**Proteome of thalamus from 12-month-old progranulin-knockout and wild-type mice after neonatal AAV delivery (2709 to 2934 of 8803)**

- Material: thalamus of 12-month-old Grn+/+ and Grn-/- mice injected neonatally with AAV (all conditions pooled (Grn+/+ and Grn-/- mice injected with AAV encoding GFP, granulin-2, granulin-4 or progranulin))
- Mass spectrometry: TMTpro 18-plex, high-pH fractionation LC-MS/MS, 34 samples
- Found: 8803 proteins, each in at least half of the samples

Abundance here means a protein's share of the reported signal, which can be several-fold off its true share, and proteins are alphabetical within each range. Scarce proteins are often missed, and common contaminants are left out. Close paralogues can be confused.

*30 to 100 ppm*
Gene,Accession,Protein
Abca1,P41233,Phospholipid-transporting ATPase ABCA1
Abcb9,Q9JJ59,ABC-type oligopeptide transporter ABCB9
Actc1,Q9CXK3,Uncharacterized protein
Adprs,Q8CG72,ADP-ribosylhydrolase ARH3
Aida,Q8C4Q6,"Axin interactor, dorsalization-associated protein"
Aip,O08915,AH receptor-interacting protein
Als2,Q920R0,Alsin
Amotl1,Q9D4H4,Angiomotin-like protein 1
Amt,Q8CFA2,"Aminomethyltransferase, mitochondrial"
Apex1,P28352,DNA repair nuclease/redox regulator APEX1
Aplp1,Q03157,Amyloid beta precursor like protein 1
Aprt,P08030,Adenine phosphoribosyltransferase
Arf6,P62331,ADP-ribosylation factor 6
Arhgap12,Q8C0D4,Rho GTPase-activating protein 12
Arhgef9,B1AXI2,Rho guanine nucleotide exchange factor 9
Arl1,P61211,ADP-ribosylation factor-like protein 1
Arl2,Q9D0J4,ADP-ribosylation factor-like protein 2
Arpc1b,Q3U094,Actin-related protein 2/3 complex subunit
Atat1,Q8K341,Alpha-tubulin N-acetyltransferase 1
Ate1,Q9Z2A5,Arginyl-tRNA--protein transferase 1
Atox1,O08997,Copper transport protein ATOX1
Atp5mj,P56379,"ATP synthase F(0) complex subunit j, mitochondrial"
Atp5mk,Q78IK2,"ATP synthase F(0) complex subunit k, mitochondrial"
Atp6v0c,P63082,V-type proton ATPase 16 kDa proteolipid subunit c
AW551984,Q8BGF0,Expressed sequence AW551984
Bles03,Q8VD62,UPF0696 protein C11orf68 homolog
Carm1,Q9WVG6,Histone-arginine methyltransferase CARM1
Carmil1,Q6EDY6,F-actin-uncapping protein LRRC16A
Cavin1,O54724,Caveolae-associated protein 1
Cbr3,Q8K354,Carbonyl reductase [NADPH] 3
Cbx3,Q9DCC5,Cbx3 protein
Cc2d1b,Q8BRN9,Coiled-coil and C2 domain-containing protein 1B
Ccdc92,Q8VDN4,Coiled-coil domain-containing protein 92
Ccny,Q8BGU5,Cyclin-Y
Cd200,Q80VX2,CD200 antigen
Cdc23,G3X8W7,Cell division cycle protein 23 homolog
Celf1,P28659,CUGBP Elav-like family member 1
Cert1,Q9EQG9,Ceramide transfer protein
Ces1c,P23953,Carboxylesterase 1C
Cetn2,Q9R1K9,Centrin-2
Chmp2a,Q9DB34,Charged multivesicular body protein 2a
Chn1,Q91V57,N-chimaerin
Cmtr1,Q9DBC3,Cap-specific mRNA (nucleoside-2'-O-)-methyltransferase 1
Cnksr2,Q80YA9,Connector enhancer of kinase suppressor of ras 2
Cnnm1,A0A286YDL2,Metal transporter CNNM1
Cntn4,Q69Z26,Contactin-4
Cops8,Q8VBV7,COP9 signalosome complex subunit 8
Cpsf7,Q8BTV2,Cleavage and polyadenylation specificity factor subunit 7
Cryzl2,Q3UNZ8,Quinone oxidoreductase-like protein 2
Csnk1a1,Q8BK63,Casein kinase I isoform alpha
Ctif,E9Q1U6,CBP80/20-dependent translation initiation factor
Czib,Q8BHG2,CXXC motif containing zinc binding protein
D430041D05Rik,A0A2R8VHF1,RIKEN cDNA D430041D05 gene
Dars2,Q8BIP0,"Aspartate--tRNA ligase, mitochondrial"
Dctn5,Q9QZB9,Dynactin subunit 5
Dctn6,Q9WUB4,Dynactin subunit 6
Ddi2,A2ADY9,Protein DDI1 homolog 2
Dek,Q7TNV0,Protein DEK
Dhrs7b,Q99J47,Dehydrogenase/reductase SDR family member 7B
Dhx29,Q6PGC1,ATP-dependent RNA helicase DHX29
Dnajb6,O54946,DnaJ homolog subfamily B member 6
Drg1,P32233,Developmentally-regulated GTP-binding protein 1
Dtymk,P97930,Thymidylate kinase
Eef1e1,Q9D1M4,Eukaryotic translation elongation factor 1 epsilon-1
Efnb3,O35393,Ephrin-B3
Eif3m,Q99JX4,Eukaryotic translation initiation factor 3 subunit M
Eipr1,Q8K0G5,EARP and GARP complex-interacting protein 1
Elfn2,Q68FM6,Protein phosphatase 1 regulatory subunit 29
Eloc,P83940,Elongin-C
Emb,Q3UFK0,Uncharacterized protein
Emc8,O70378,ER membrane protein complex subunit 8
Erbin,Q80TH2,Erbin
Erh,P84089,Enhancer of rudimentary homolog
Ermp1,Q3UVK0,Endoplasmic reticulum metallopeptidase 1
Fbxo22,Q78JE5,F-box only protein 22
Fkbp3,Q62446,Peptidyl-prolyl cis-trans isomerase FKBP3
Gabra4,Q9D6F4,Gamma-aminobutyric acid receptor subunit alpha-4
Gfer,P56213,FAD-linked sulfhydryl oxidase ALR
Gfod1,Q3UHD2,Glucose-fructose oxidoreductase domain-containing protein 1
Gga1,Q8R0H9,ADP-ribosylation factor-binding protein GGA1
Gm27029,A2A4P3,"Predicted gene, 27029"
Gmpr,Q9DCZ1,GMP reductase 1
Golga2,E9PUQ5,Golgin subfamily A member 2
Gorasp2,A2ATI9,Golgi reassembly-stacking protein 2
Gria4,C9K0Y7,AMPA-selective glutamate receptor 4 flop type
Grid2ip,Q0QWG9,Delphilin
Grm7,Q68ED2,Metabotropic glutamate receptor 7
Gsk3a,Q2NL51,Glycogen synthase kinase-3 alpha
Gtpbp1,O08582,GTP-binding protein 1
Hdac2,A0A0R4J008,Histone deacetylase 2
Hint2,Q9D0S9,Adenosine 5'-monophosphoramidase HINT2
Hmga1,P17095,High mobility group protein HMG-I/HMG-Y
Hspa12b,Q9CZJ2,Heat shock 70 kDa protein 12B
Hspbp1,Q99P31,Hsp70-binding protein 1
Htra1,Q9R118,Serine protease HTRA1
Htra2,Q3TXN0,PDZ domain-containing protein
Ighm,P01872,Immunoglobulin heavy constant mu
Il1rapl1,B1ASU0,Interleukin-1 receptor accessory protein-like 1
Isoc1,Q91V64,Isochorismatase domain-containing protein 1
Isoc2a,B2RY90,Isoc2a protein
Jakmip2,D3YXK0,Janus kinase and microtubule-interacting protein 2
Kazn,Q69ZS8,Kazrin
Khdrbs1,Q60749,"KH domain-containing, RNA-binding, signal transduction-associated protein 1"
Kng1,A0A0R4J038,Kininogen-1
Lmbrd2,Q8C561,G-protein coupled receptor-associated protein LMBRD2
Lrba,E9Q3Y4,Lipopolysaccharide-responsive and beige-like anchor protein
Lrp1b,A2API5,Low-density lipoprotein receptor-related protein 1B
Lrrc4b,P0C192,Leucine-rich repeat-containing protein 4B
Lrrtm2,Q8BGA3,Leucine-rich repeat transmembrane neuronal protein 2
Ltn1,Q6A009,E3 ubiquitin-protein ligase listerin
Luc7l,Q9CYI4,Putative RNA-binding protein Luc7-like 1
Map2k7,Q8CE90,Dual specificity mitogen-activated protein kinase kinase 7
Map4k3,Q99JP0,Mitogen-activated protein kinase kinase kinase kinase 3
Marcksl1,P28667,MARCKS-related protein
Mark3,A0A1Y7VNZ6,Non-specific serine/threonine protein kinase
Mcam,Q8R2Y2,Cell surface glycoprotein MUC18
Mia2,E9PY90,Melanoma inhibitory activity protein 2
Mrpl37,Q921S7,Large ribosomal subunit protein mL37
Mrrf,Q9D6S7,"Ribosome-recycling factor, mitochondrial"
Mybbp1a,Q7TPV4,Myb-binding protein 1A
Mylk,Q6PDN3,"Myosin light chain kinase, smooth muscle"
Myo9a,Q8C170,Unconventional myosin-IXa
Nagk,Q9QZ08,N-acetyl-D-glucosamine kinase
Ncln,Q8VCM8,BOS complex subunit NCLN
Ncoa5,Q91W39,Nuclear receptor coactivator 5
Ncstn,P57716,Nicastrin
Ndufa3,Q9CQ91,NADH dehydrogenase [ubiquinone] 1 alpha subcomplex subunit 3
Ndufaf1,A2AQ17,"Complex I intermediate-associated protein 30, mitochondrial"
Niban2,Q8R1F1,Protein Niban 2
Nol3,Q8R2S3,Nucleolar protein 3 (Apoptosis repressor with CARD domain)
Nqo2,Q9CVF5,Flavodoxin_2 domain-containing protein
Nub1,P54729,NEDD8 ultimate buster 1
Nudt2,P56380,Bis(5'-nucleosyl)-tetraphosphatase [asymmetrical]
Nwd2,Q6P5U7,NACHT and WD repeat domain-containing protein 2
Ophn1,Q99J31,Oligophrenin-1
Oxsr1,Q6P9R2,Serine/threonine-protein kinase OSR1
Pbdc1,Q9D0B6,Protein PBDC1
Pcyox1l,Q8C7K6,Prenylcysteine oxidase 1-like
Pdlim5,Q8CI51,PDZ and LIM domain protein 5
Pex19,Q8VCI5,Peroxisomal biogenesis factor 19
Pfdn2,O70591,Prefoldin subunit 2
Pgrmc2,Q80UU9,Membrane-associated progesterone receptor component 2
Pgs1,Q8BHF7,"CDP-diacylglycerol--glycerol-3-phosphate 3-phosphatidyltransferase, mitochondrial"
Pigs,Q6PD26,GPI-anchor transamidase component PIGS
Pik3cb,Q8BTI9,"Phosphatidylinositol 4,5-bisphosphate 3-kinase catalytic subunit beta isoform"
Pik3r1,P26450,Phosphatidylinositol 3-kinase regulatory subunit alpha
Plcxd3,G3X9A7,PI-PLC X domain-containing protein 3
Plppr3,A0A0R3P9D0,Phospholipid phosphatase-related protein type 3
Pmm2,Q9Z2M7,Phosphomannomutase 2
Pnmal2,G3X9N3,PNMA-like 2
Pnpla6,Q3TRM4,Patatin-like phospholipase domain-containing protein 6
Poldip2,Q91VA6,Polymerase delta-interacting protein 2
Polr2a,A0A0R4J0V5,DNA-directed RNA polymerase subunit
Ppil1,Q3U0J1,Peptidyl-prolyl cis-trans isomerase
Ppp1r1b,Q60829,Protein phosphatase 1 regulatory subunit 1B
Prxl2b,Q9DB60,Prostamide/prostaglandin F synthase
Pygl,Q9ET01,"Glycogen phosphorylase, liver form"
Q61649,Q61649,Alpha-globin mRNA
Rab11fip2,G3XA57,Rab11 family-interacting protein 2
Rab21,P35282,Ras-related protein Rab-21
Rab24,P35290,Ras-related protein Rab-24
Rasgrp1,Q9Z1S3,RAS guanyl-releasing protein 1
Rbp1,Q00915,Retinol-binding protein 1
Rftn1,Q6A0D4,Raftlin
Rftn2,Q8CHX7,Raftlin-2
Rimbp2,A0A571BDA2,RIMS-binding protein 2
Robo2,E9Q6A0,Roundabout homolog 2
Rps25,P62852,Small ribosomal subunit protein eS25
Rtca,Q3TIJ4,Uncharacterized protein
S100a13,P97352,Protein S100-A13
Sars2,Q9JJL8,"Serine--tRNA ligase, mitochondrial"
Scrib,Q80U72,Protein scribble homolog
Sec16a,E9QAT4,Protein transport protein Sec16A
Sec62,Q8BU14,Translocation protein SEC62
Sf3a3,Q9D554,Splicing factor 3A subunit 3
Sh3bgrl2,A0A087WS96,SH3 domain-binding glutamic acid-rich-like protein
Shoc2,Q8R378,Shoc2 protein
Skic2,Q6NZR5,Superkiller complex protein 2
Slc22a23,Q3UHH2,Solute carrier family 22 member 23
Slc25a10,Q9QZD8,Mitochondrial dicarboxylate carrier
Slc25a24,Q8BMD8,Mitochondrial adenyl nucleotide antiporter SLC25A24
Slc7a11,Q3TN05,Uncharacterized protein
Smcr8,Q3UMB5,Guanine nucleotide exchange protein SMCR8
Sncb,Q91ZZ3,Beta-synuclein
Snrk,Q8VDU5,SNF-related serine/threonine-protein kinase
Snrpb,P27048,Small nuclear ribonucleoprotein-associated protein B
Son,H9KV00,Protein SON
Sparc,A0A1L1SSH9,SPARC
Sphkap,Q6NSW3,A-kinase anchor protein SPHKAP
Srgap1,Q91Z69,SLIT-ROBO Rho GTPase-activating protein 1
Srsf10,Q3UDH7,RRM domain-containing protein
Stat5b,P42232,Signal transducer and activator of transcription 5B
Stim1,A0A1B0GRA5,Stromal interaction molecule 1
Strbp,Q91WM1,Spermatid perinuclear RNA-binding protein
Strep-GFP,strepGFP,Custom Strep-GFP
Stx16,Q8BVI5,Syntaxin-16
Sub1,P11031,Activated RNA polymerase II transcriptional coactivator p15
Tagln,P37804,Transgelin
Tamm41,G5E881,"Phosphatidate cytidylyltransferase, mitochondrial"
Tbck,Q8BM85,TBC domain-containing protein kinase-like protein
Tbk1,Q9WUN2,Serine/threonine-protein kinase TBK1
Tcof1,O08784,Treacle protein
Tdrkh,A0A0G2JFB2,Tudor and KH domain-containing protein
Timm8a1,Q9WVA2,Mitochondrial import inner membrane translocase subunit Tim8 A
Tkfc,Q8VC30,Triokinase/FMN cyclase
Tm9sf4,Q8BH24,Transmembrane 9 superfamily member 4
Tmed7,D3YZZ5,Transmembrane p24-trafficking protein 7
Tmem9b,Q9JJR8,Transmembrane protein 9B
Tpd52,F8WHQ1,Tumor protein D52
Trpv2,Q9WTR1,Transient receptor potential cation channel subfamily V member 2
Ttll12,Q3UDE2,Tubulin--tyrosine ligase-like protein 12
Tubg1,P83887,Tubulin gamma-1 chain
Uap1,Q3UHZ7,UDP-N-acetylhexosamine pyrophosphorylase
Ube2d2,P62838,Ubiquitin-conjugating enzyme E2 D2
Ube2i,P63280,SUMO-conjugating enzyme UBC9
Ube2v2,Q9D2M8,Ubiquitin-conjugating enzyme E2 variant 2
Ubtf,P25976,Nucleolar transcription factor 1
Upf2,A2AT37,Regulator of nonsense transcripts 2
Uqcr10,Q8R1I1,Cytochrome b-c1 complex subunit 9
Vamp7,P70280,Vesicle-associated membrane protein 7
Vipas39,Q8BGQ1,Spermatogenesis-defective protein 39 homolog
Vps36,Q91XD6,Vacuolar protein-sorting-associated protein 36
Wdr82,Q8BFQ4,WD repeat-containing protein 82
Wwp1,B9EKB3,E3 ubiquitin-protein ligase
Ythdf3,Q8BYK6,YTH domain-containing family protein 3
Zc3h15,Q3TIV5,Zinc finger CCCH domain-containing protein 15